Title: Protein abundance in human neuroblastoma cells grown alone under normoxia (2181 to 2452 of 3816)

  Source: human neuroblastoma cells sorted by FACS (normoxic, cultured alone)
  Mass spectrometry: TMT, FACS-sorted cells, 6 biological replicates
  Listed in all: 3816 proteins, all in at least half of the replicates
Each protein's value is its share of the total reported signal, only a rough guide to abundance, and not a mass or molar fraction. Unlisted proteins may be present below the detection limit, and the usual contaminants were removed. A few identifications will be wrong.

GBA1 (Lysosomal acid glucosylceramidase) [P04062]: 54 ppm; RPP25 (Ribonuclease P protein subunit p25) [Q9BUL9]: 54 ppm; OSBP (Oxysterol-binding protein 1) [P22059]: 54 ppm; CHD8 (Chromodomain-helicase-DNA-binding protein 8) [Q9HCK8]: 54 ppm; VRK1 (Serine/threonine-protein kinase VRK1) [Q99986]: 54 ppm; HIBCH (3-hydroxyisobutyryl-CoA hydrolase, mitochondrial) [Q6NVY1]: 54 ppm; JAM3 (Junctional adhesion molecule C) [Q9BX67]: 54 ppm; HCCS (Holocytochrome c-type synthase) [P53701]: 53 ppm; TIMM23/TIMM23B (Mitochondrial import inner membrane translocase subunit Tim23) [O14925]: 53 ppm; SPRY4 (Protein sprouty homolog 4) [Q9C004]: 53 ppm; TRIP12 (E3 ubiquitin-protein ligase TRIP12) [Q14669]: 53 ppm; ARMC1 (Armadillo repeat-containing protein 1) [Q9NVT9]: 53 ppm; MAPK1 (Mitogen-activated protein kinase 1) [P28482]: 53 ppm; TRIO (Triple functional domain protein) [O75962]: 53 ppm; UBE4A (Ubiquitin conjugation factor E4 A) [Q14139]: 53 ppm; RMDN3 (Regulator of microtubule dynamics protein 3) [Q96TC7]: 53 ppm; CHMP5 (Charged multivesicular body protein 5) [Q9NZZ3]: 53 ppm; CPLX2 (Complexin-2) [Q6PUV4]: 53 ppm; WDR26 (WD repeat-containing protein 26) [Q9H7D7]: 53 ppm; KDM3A (Lysine-specific demethylase 3A) [Q9Y4C1]: 53 ppm; THOC1 (THO complex subunit 1) [Q96FV9]: 52 ppm; NELFCD (Negative elongation factor C/D) [Q8IXH7]: 52 ppm; XRCC1 (DNA repair protein XRCC1) [P18887]: 52 ppm; GNS (N-acetylglucosamine-6-sulfatase) [P15586]: 52 ppm; STRN3 (Striatin-3) [Q13033]: 52 ppm; MTMR2 (Phosphatidylinositol-3,5-bisphosphate 3-phosphatase MTMR2) [Q13614]: 52 ppm; CDC34 (Ubiquitin-conjugating enzyme E2 R1) [P49427]: 52 ppm; GOSR2 (Golgi SNAP receptor complex member 2) [O14653]: 52 ppm; SKIC3 (Superkiller complex protein 3) [Q6PGP7]: 52 ppm.
DHX29 (ATP-dependent RNA helicase DHX29) [Q7Z478]: 52 ppm; CAPN1 (Calpain-1 catalytic subunit) [P07384]: 52 ppm; ARHGEF7 (Rho guanine nucleotide exchange factor 7) [Q14155]: 52 ppm; SYNE2 (Nesprin-2) [Q8WXH0]: 52 ppm; ATM (Serine-protein kinase ATM) [Q13315]: 52 ppm; MAGED2 (Melanoma-associated antigen D2) [Q9UNF1]: 52 ppm; CERT1 (Ceramide transfer protein) [Q9Y5P4]: 52 ppm; SMARCB1 (SWI/SNF-related matrix-associated actin-dependent regulator of chromatin subfamily B member 1) [Q12824]: 52 ppm; LAMTOR5 (Ragulator complex protein LAMTOR5) [O43504]: 52 ppm; CARHSP1 (Calcium-regulated heat-stable protein 1) [Q9Y2V2]: 52 ppm; UFM1 (Ubiquitin-fold modifier 1) [P61960]: 51 ppm; OGDH (2-oxoglutarate dehydrogenase complex component E1) [Q02218]: 51 ppm; UTP6 (U3 small nucleolar RNA-associated protein 6 homolog) [Q9NYH9]: 51 ppm; ARMC6 (Armadillo repeat-containing protein 6) [Q6NXE6]: 51 ppm; ARFIP1 (Arfaptin-1) [P53367]: 51 ppm; TWF2 (Twinfilin-2) [Q6IBS0]: 51 ppm; TEX10 (Testis-expressed protein 10) [Q9NXF1]: 51 ppm; ABHD12 (Lysophosphatidylserine lipase ABHD12) [Q8N2K0]: 51 ppm; AK6 (Adenylate kinase isoenzyme 6) [Q9Y3D8]: 51 ppm; UAP1 (UDP-N-acetylhexosamine pyrophosphorylase) [Q16222]: 51 ppm; PPP3R1 (Calcineurin subunit B type 1) [P63098]: 51 ppm; SYNE1 (Nesprin-1) [Q8NF91]: 51 ppm; CSK (Tyrosine-protein kinase CSK) [P41240]: 51 ppm; AAR2 (Protein AAR2 homolog) [Q9Y312]: 51 ppm; GET4 (Golgi to ER traffic protein 4 homolog) [Q7L5D6]: 51 ppm; CFDP1 (Craniofacial development protein 1) [Q9UEE9]: 51 ppm; RTF2 (Replication termination factor 2) [Q9BY42]: 51 ppm; BPNT2 (Golgi-resident adenosine 3',5'-bisphosphate 3'-phosphatase) [Q9NX62]: 50 ppm; CHMP2A (Charged multivesicular body protein 2a) [O43633]: 50 ppm.
MRPL13 (Large ribosomal subunit protein uL13m) [Q9BYD1]: 50 ppm; CCDC134 (Coiled-coil domain-containing protein 134) [Q9H6E4]: 50 ppm; MVD (Diphosphomevalonate decarboxylase) [P53602]: 50 ppm; EXOSC8 (Exosome complex component RRP43) [Q96B26]: 50 ppm; AHCTF1 (Protein ELYS) [Q8WYP5]: 50 ppm; ODR4 (Protein odr-4 homolog) [Q5SWX8]: 50 ppm; EDC3 (Enhancer of mRNA-decapping protein 3) [Q96F86]: 50 ppm; COLEC11 (Collectin-11) [Q9BWP8]: 50 ppm; PGP (Glycerol-3-phosphate phosphatase) [A6NDG6]: 50 ppm; MIEN1 (Migration and invasion enhancer 1) [Q9BRT3]: 50 ppm; ERGIC1 (Endoplasmic reticulum-Golgi intermediate compartment protein 1) [Q969X5]: 50 ppm; SCPEP1 (Retinoid-inducible serine carboxypeptidase) [Q9HB40]: 50 ppm; NSMAF (Protein FAN) [Q92636]: 50 ppm; CFAP298 (Cilia- and flagella-associated protein 298) [P57076]: 50 ppm; PEA15 (Astrocytic phosphoprotein PEA-15) [Q15121]: 50 ppm; RHOG (Rho-related GTP-binding protein RhoG) [P84095]: 50 ppm; NDUFA13 (NADH dehydrogenase [ubiquinone] 1 alpha subcomplex subunit 13) [Q9P0J0]: 50 ppm; KDM2A (Lysine-specific demethylase 2A) [Q9Y2K7]: 50 ppm; GPRIN1 (G protein-regulated inducer of neurite outgrowth 1) [Q7Z2K8]: 50 ppm; METTL3 (N(6)-adenosine-methyltransferase catalytic subunit METTL3) [Q86U44]: 50 ppm; ILKAP (Integrin-linked kinase-associated serine/threonine phosphatase 2C) [Q9H0C8]: 49 ppm; ECHDC1 (Ethylmalonyl-CoA decarboxylase) [Q9NTX5]: 49 ppm; ARL2 (ADP-ribosylation factor-like protein 2) [P36404]: 49 ppm; PIP4K2B (Phosphatidylinositol 5-phosphate 4-kinase type-2 beta) [P78356]: 49 ppm; TRMT61A (tRNA (adenine(58)-N(1))-methyltransferase catalytic subunit TRMT61A) [Q96FX7]: 49 ppm; PTCD3 (Small ribosomal subunit protein mS39) [Q96EY7]: 49 ppm; QTRT1 (Queuine tRNA-ribosyltransferase catalytic subunit 1) [Q9BXR0]: 49 ppm; FBXO22 (F-box only protein 22) [Q8NEZ5]: 49 ppm; COA3 (Cytochrome c oxidase assembly factor 3 homolog, mitochondrial) [Q9Y2R0]: 49 ppm.
CPT2 (Carnitine O-palmitoyltransferase 2, mitochondrial) [P23786]: 49 ppm; LARP4 (La-related protein 4) [Q71RC2]: 49 ppm; MOV10 (Helicase MOV-10) [Q9HCE1]: 49 ppm; SDF4 (45 kDa calcium-binding protein) [Q9BRK5]: 49 ppm; DOCK7 (Dedicator of cytokinesis protein 7) [Q96N67]: 48 ppm; IDI1 (Isopentenyl-diphosphate Delta-isomerase 1) [Q13907]: 48 ppm; AP1B1 (AP-1 complex subunit beta-1) [Q10567]: 48 ppm; APLP2 (Amyloid beta precursor like protein 2) [Q06481]: 48 ppm; SIN3A (Paired amphipathic helix protein Sin3a) [Q96ST3]: 48 ppm; WDR33 (pre-mRNA 3' end processing protein WDR33) [Q9C0J8]: 48 ppm; PSMB6 (Proteasome subunit beta type-6) [P28072]: 48 ppm; PPP1R12A (Protein phosphatase 1 regulatory subunit 12A) [O14974]: 48 ppm; YKT6 (Synaptobrevin homolog YKT6) [O15498]: 48 ppm; DNAJC19 (Mitochondrial import inner membrane translocase subunit TIM14) [Q96DA6]: 48 ppm; ARHGEF2 (Rho guanine nucleotide exchange factor 2) [Q92974]: 48 ppm; ALG1 (Chitobiosyldiphosphodolichol beta-mannosyltransferase) [Q9BT22]: 48 ppm; EMC8 (ER membrane protein complex subunit 8) [O43402]: 48 ppm; PRIM2 (DNA primase large subunit) [P49643]: 48 ppm; PSMB2 (Proteasome subunit beta type-2) [P49721]: 48 ppm; NUDT4/NUDT4B (Diphosphoinositol polyphosphate phosphohydrolase 2) [Q9NZJ9]: 48 ppm; PNMA2 (Paraneoplastic antigen Ma2) [Q9UL42]: 48 ppm; CTPS2 (CTP synthase 2) [Q9NRF8]: 48 ppm; ASAP1 (Arf-GAP with SH3 domain, ANK repeat and PH domain-containing protein 1) [Q9ULH1]: 48 ppm; EMC2 (ER membrane protein complex subunit 2) [Q15006]: 48 ppm; CPVL (Probable serine carboxypeptidase CPVL) [Q9H3G5]: 48 ppm; CDC16 (Cell division cycle protein 16 homolog) [Q13042]: 48 ppm; ISYNA1 (Inositol-3-phosphate synthase 1) [Q9NPH2]: 48 ppm; DDR2 (Discoidin domain-containing receptor 2) [Q16832]: 48 ppm; PPHLN1 (Periphilin-1) [Q8NEY8]: 48 ppm.
PDHX (Pyruvate dehydrogenase protein X component, mitochondrial) [O00330]: 48 ppm; ACY1 (Aminoacylase-1) [Q03154]: 48 ppm; PEX19 (Peroxisomal biogenesis factor 19) [P40855]: 47 ppm; STK3 (Serine/threonine-protein kinase 3) [Q13188]: 47 ppm; RALA (Ras-related protein Ral-A) [P11233]: 47 ppm; CISD1 (CDGSH iron-sulfur domain-containing protein 1) [Q9NZ45]: 47 ppm; RPAP3 (RNA polymerase II-associated protein 3) [Q9H6T3]: 47 ppm; ADPRS (ADP-ribosylhydrolase ARH3) [Q9NX46]: 47 ppm; GMPR2 (GMP reductase 2) [Q9P2T1]: 47 ppm; AGL (Glycogen debranching enzyme) [P35573]: 47 ppm; ATP6V0D1 (V-type proton ATPase subunit d 1) [P61421]: 47 ppm; IFT25 (Intraflagellar transport protein 25 homolog) [Q9Y547]: 47 ppm; STAT5B/STAT5A (Signal transducer and activator of transcription 5B) [P51692]: 47 ppm; IFT27 (Intraflagellar transport protein 27 homolog) [Q9BW83]: 47 ppm; LSM5 (U6 snRNA-associated Sm-like protein LSm5) [Q9Y4Y9]: 47 ppm; LIN7C (Protein lin-7 homolog C) [Q9NUP9]: 47 ppm; SLC30A9 (Proton-coupled zinc antiporter SLC30A9, mitochondrial) [Q6PML9]: 47 ppm; RBM33 (RNA-binding protein 33) [Q96EV2]: 47 ppm; MRPL22 (Large ribosomal subunit protein uL22m) [Q9NWU5]: 47 ppm; PTGES2 (Prostaglandin E synthase 2) [Q9H7Z7]: 46 ppm; HACD2 (Very-long-chain (3R)-3-hydroxyacyl-CoA dehydratase 2) [Q6Y1H2]: 46 ppm; MAX (Protein max) [P61244]: 46 ppm; TUBGCP2 (Gamma-tubulin complex component 2) [Q9BSJ2]: 46 ppm; AFG3L2 (Mitochondrial inner membrane m-AAA protease component AFG3L2) [Q9Y4W6]: 46 ppm; ORC2 (Origin recognition complex subunit 2) [Q13416]: 46 ppm; NGDN (Neuroguidin) [Q8NEJ9]: 46 ppm; NUCB2 (Nucleobindin-2) [P80303]: 46 ppm; SRP19 (Signal recognition particle 19 kDa protein) [P09132]: 46 ppm; OGFR (Opioid growth factor receptor) [Q9NZT2]: 46 ppm.
EXOSC6 (Exosome complex component MTR3) [Q5RKV6]: 46 ppm; ASCC3 (Activating signal cointegrator 1 complex subunit 3) [Q8N3C0]: 46 ppm; PELO (Protein pelota homolog) [Q9BRX2]: 46 ppm; PHF5A (PHD finger-like domain-containing protein 5A) [Q7RTV0]: 46 ppm; NOP10 (H/ACA ribonucleoprotein complex subunit 3) [Q9NPE3]: 45 ppm; DAP3 (Small ribosomal subunit protein mS29) [P51398]: 45 ppm; PLD3 (5'-3' exonuclease PLD3) [Q8IV08]: 45 ppm; POGLUT2 (Protein O-glucosyltransferase 2) [Q6UW63]: 45 ppm; GTF2F1 (General transcription factor IIF subunit 1) [P35269]: 45 ppm; CDC42BPA (Serine/threonine-protein kinase MRCK alpha) [Q5VT25]: 45 ppm; ARHGEF12 (Rho guanine nucleotide exchange factor 12) [Q9NZN5]: 45 ppm; RABGGTB (Geranylgeranyl transferase type-2 subunit beta) [P53611]: 45 ppm; IAH1 (Isoamyl acetate-hydrolyzing esterase 1 homolog) [Q2TAA2]: 45 ppm; CTCF (Transcriptional repressor CTCF) [P49711]: 44 ppm; CDC27 (Cell division cycle protein 27 homolog) [P30260]: 44 ppm; DHX38 (Pre-mRNA-splicing factor ATP-dependent RNA helicase PRP16) [Q92620]: 44 ppm; APIP (Methylthioribulose-1-phosphate dehydratase) [Q96GX9]: 44 ppm; APEH (Acylamino-acid-releasing enzyme) [P13798]: 44 ppm; IMPA1 (Inositol monophosphatase 1) [P29218]: 44 ppm; QTRT2 (Queuine tRNA-ribosyltransferase accessory subunit 2) [Q9H974]: 44 ppm; TTC4 (Tetratricopeptide repeat protein 4) [O95801]: 44 ppm; ARVCF (Splicing regulator ARVCF) [O00192]: 44 ppm; MRPS7 (Small ribosomal subunit protein uS7m) [Q9Y2R9]: 44 ppm; EXOC4 (Exocyst complex component 4) [Q96A65]: 44 ppm; NPM3 (Nucleoplasmin-3) [O75607]: 44 ppm; SLC2A1 (Solute carrier family 2, facilitated glucose transporter member 1) [P11166]: 44 ppm; PPFIBP1 (Liprin-beta-1) [Q86W92]: 44 ppm; YJU2 (Splicing factor YJU2) [Q9BW85]: 44 ppm; CHD3 (Chromodomain-helicase-DNA-binding protein 3) [Q12873]: 44 ppm.
PCYOX1 (Prenylcysteine oxidase 1) [Q9UHG3]: 44 ppm; PDCD5 (Programmed cell death protein 5) [O14737]: 44 ppm; AP2S1 (AP-2 complex subunit sigma) [P53680]: 44 ppm; FAHD1 (Oxaloacetate tautomerase FAHD1, mitochondrial) [Q6P587]: 44 ppm; GOLGA2 (Golgin subfamily A member 2) [Q08379]: 44 ppm; CHMP1A (Charged multivesicular body protein 1a) [Q9HD42]: 44 ppm; RAVER1 (Ribonucleoprotein PTB-binding 1) [Q8IY67]: 44 ppm; GTF3C3 (General transcription factor 3C polypeptide 3) [Q9Y5Q9]: 44 ppm; DERL1 (Derlin-1) [Q9BUN8]: 44 ppm; ROBO1 (Roundabout homolog 1) [Q9Y6N7]: 44 ppm; TBC1D15 (TBC1 domain family member 15) [Q8TC07]: 43 ppm; ARL8B (ADP-ribosylation factor-like protein 8B) [Q9NVJ2]: 43 ppm; FUNDC2 (FUN14 domain-containing protein 2) [Q9BWH2]: 43 ppm; MRPS23 (Small ribosomal subunit protein mS23) [Q9Y3D9]: 43 ppm; HTATIP2 (Protein HTATIP2) [Q9BUP3]: 43 ppm; YEATS4 (YEATS domain-containing protein 4) [O95619]: 43 ppm; SURF4 (Surfeit locus protein 4) [O15260]: 43 ppm; DHX8 (ATP-dependent RNA helicase DHX8) [Q14562]: 43 ppm; TMEM209 (Transmembrane protein 209) [Q96SK2]: 43 ppm; CD276 (CD276 antigen) [Q5ZPR3]: 43 ppm; EIF4E2 (Eukaryotic translation initiation factor 4E type 2) [O60573]: 43 ppm; PRKAA1 (5'-AMP-activated protein kinase catalytic subunit alpha-1) [Q13131]: 43 ppm; TFCP2 (Alpha-globin transcription factor CP2) [Q12800]: 43 ppm; IRF2BPL (Probable E3 ubiquitin-protein ligase IRF2BPL) [Q9H1B7]: 43 ppm; EMC7 (Endoplasmic reticulum membrane protein complex subunit 7) [Q9NPA0]: 43 ppm; CDC42BPB (Serine/threonine-protein kinase MRCK beta) [Q9Y5S2]: 43 ppm; ATP6V0A1 (V-type proton ATPase 116 kDa subunit a 1) [Q93050]: 43 ppm; HSPA13 (Heat shock 70 kDa protein 13) [P48723]: 43 ppm; CLPB (Mitochondrial disaggregase) [Q9H078]: 43 ppm.
ABHD10 (Palmitoyl-protein thioesterase ABHD10, mitochondrial) [Q9NUJ1]: 43 ppm; PDLIM4 (PDZ and LIM domain protein 4) [P50479]: 42 ppm; TMEM205 (Transmembrane protein 205) [Q6UW68]: 42 ppm; ELAC2 (Zinc phosphodiesterase ELAC protein 2) [Q9BQ52]: 42 ppm; MRPL48 (Large ribosomal subunit protein mL48) [Q96GC5]: 42 ppm; MMUT (Methylmalonyl-CoA mutase, mitochondrial) [P22033]: 42 ppm; COQ5 (2-methoxy-6-polyprenyl-1,4-benzoquinol methylase, mitochondrial) [Q5HYK3]: 42 ppm; TOMM5 (Mitochondrial import receptor subunit TOM5 homolog) [Q8N4H5]: 42 ppm; TMOD2 (Tropomodulin-2) [Q9NZR1]: 42 ppm; NDUFV3 (NADH dehydrogenase [ubiquinone] flavoprotein 3, mitochondrial) [P56181]: 42 ppm; GBF1 (Golgi-specific brefeldin A-resistance guanine nucleotide exchange factor 1) [Q92538]: 42 ppm; PTGR2 (Prostaglandin reductase 2) [Q8N8N7]: 42 ppm; FXR2 (RNA-binding protein FXR2) [P51116]: 42 ppm; SYPL1 (Synaptophysin-like protein 1) [Q16563]: 42 ppm; NIF3L1 (NIF3-like protein 1) [Q9GZT8]: 42 ppm; NDUFA4 (Cytochrome c oxidase subunit NDUFA4) [O00483]: 42 ppm; TOX4 (TOX high mobility group box family member 4) [O94842]: 41 ppm; NT5DC2 (5'-nucleotidase domain-containing protein 2) [Q9H857]: 41 ppm; UBE2E1/UBE2E2/UBE2E3 (Ubiquitin-conjugating enzyme E2 E1) [P51965]: 41 ppm; WRN (Bifunctional 3'-5' exonuclease/ATP-dependent helicase WRN) [Q14191]: 41 ppm; TIMM50 (Mitochondrial import inner membrane translocase subunit TIM50) [Q3ZCQ8]: 41 ppm; NELFB (Negative elongation factor B) [Q8WX92]: 41 ppm; EGLN1 (Egl nine homolog 1) [Q9GZT9]: 41 ppm; ADRM1 (Proteasomal ubiquitin receptor ADRM1) [Q16186]: 41 ppm; MTR (Methionine synthase) [Q99707]: 41 ppm; EPS15L1 (Epidermal growth factor receptor substrate 15-like 1) [Q9UBC2]: 41 ppm; ATP5ME (ATP synthase F(0) complex subunit e, mitochondrial) [P56385]: 41 ppm; RAC3 (Ras-related C3 botulinum toxin substrate 3) [P60763]: 41 ppm; HIBADH (3-hydroxyisobutyrate dehydrogenase, mitochondrial) [P31937]: 41 ppm.
ABRAXAS2 (BRISC complex subunit Abraxas 2) [Q15018]: 41 ppm; NCAPD3 (Condensin-2 complex subunit D3) [P42695]: 41 ppm; SNX9 (Sorting nexin-9) [Q9Y5X1]: 41 ppm; PLRG1 (Pleiotropic regulator 1) [O43660]: 41 ppm; FLOT1 (Flotillin-1) [O75955]: 41 ppm; NDRG4 (Protein NDRG4) [Q9ULP0]: 41 ppm; ISLR (Immunoglobulin superfamily containing leucine-rich repeat protein) [O14498]: 41 ppm; CAMSAP2 (Calmodulin-regulated spectrin-associated protein 2) [Q08AD1]: 41 ppm; DYNLT1 (Dynein light chain Tctex-type 1) [P63172]: 40 ppm; AKAP1 (A-kinase anchor protein 1, mitochondrial) [Q92667]: 40 ppm; AAAS (Aladin) [Q9NRG9]: 40 ppm; ATP6V1D (V-type proton ATPase subunit D) [Q9Y5K8]: 40 ppm; TDP2 (Tyrosyl-DNA phosphodiesterase 2) [O95551]: 40 ppm; NDUFA10 (NADH dehydrogenase [ubiquinone] 1 alpha subcomplex subunit 10, mitochondrial) [O95299]: 40 ppm; PURB (Transcriptional regulator protein Pur-beta) [Q96QR8]: 40 ppm; CDC26 (Anaphase-promoting complex subunit CDC26) [Q8NHZ8]: 40 ppm; AUP1 (Lipid droplet-regulating VLDL assembly factor AUP1) [Q9Y679]: 40 ppm; CDKN2C (Cyclin-dependent kinase 4 inhibitor C) [P42773]: 40 ppm; CTDSPL2 (CTD small phosphatase-like protein 2) [Q05D32]: 40 ppm; GINS2 (DNA replication complex GINS protein PSF2) [Q9Y248]: 40 ppm; MAK16 (Protein MAK16 homolog) [Q9BXY0]: 40 ppm; TKFC (Triokinase/FMN cyclase) [Q3LXA3]: 40 ppm; PLXNA1 (Plexin-A1) [Q9UIW2]: 40 ppm; FAM98A (Protein FAM98A) [Q8NCA5]: 40 ppm; ANXA4 (Annexin A4) [P09525]: 40 ppm; MRPL51 (Large ribosomal subunit protein mL51) [Q4U2R6]: 40 ppm; SNRPG/SNRPGP15 (Small nuclear ribonucleoprotein G) [P62308]: 39 ppm; DNM1 (Dynamin-1) [Q05193]: 39 ppm; MARK2 (Serine/threonine-protein kinase MARK2) [Q7KZI7]: 39 ppm.
PPIG (Peptidyl-prolyl cis-trans isomerase G) [Q13427]: 39 ppm; MARK1 (Serine/threonine-protein kinase MARK1) [Q9P0L2]: 39 ppm; CBX8 (Chromobox protein homolog 8) [Q9HC52]: 39 ppm; NME7 (Nucleoside diphosphate kinase homolog 7) [Q9Y5B8]: 39 ppm; NDUFV1 (NADH dehydrogenase [ubiquinone] flavoprotein 1, mitochondrial) [P49821]: 39 ppm; SLC25A10 (Mitochondrial dicarboxylate carrier) [Q9UBX3]: 39 ppm; DNAJB6 (DnaJ homolog subfamily B member 6) [O75190]: 39 ppm; HIKESHI (Protein Hikeshi) [Q53FT3]: 39 ppm; SAR1B (Small COPII coat GTPase SAR1B) [Q9Y6B6]: 39 ppm; PNO1 (RNA-binding protein PNO1) [Q9NRX1]: 39 ppm; RSRC1 (Serine/Arginine-related protein 53) [Q96IZ7]: 39 ppm.